HexCer 18:2;O2/24:2

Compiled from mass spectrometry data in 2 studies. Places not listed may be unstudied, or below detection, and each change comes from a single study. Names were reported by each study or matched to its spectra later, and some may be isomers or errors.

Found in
* blood plasma (Homo sapiens)	1 study
* superior frontal grey matter (Homo sapiens)	1 study
* superior frontal white matter (Homo sapiens)	1 study
* superior parietal grey matter (Homo sapiens)	1 study
* superior parietal white matter (Homo sapiens)	1 study